# Gallus gallus PABPC4 (Polyadenylate-binding protein)

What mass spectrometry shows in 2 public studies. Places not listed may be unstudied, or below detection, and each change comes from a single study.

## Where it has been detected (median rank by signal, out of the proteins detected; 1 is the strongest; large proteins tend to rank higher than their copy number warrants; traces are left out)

* breast muscle — no. 710 of 1300 (1 study)
* chondrogenic micromass culture — no. 4100 of 5900 (1 study)

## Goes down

* day 15 vs day 1 of chondrogenic culture [chondrogenic micromass cultures from chicken embryonic limb bud chondroprogenitor cells]: 1.6-fold (n=3)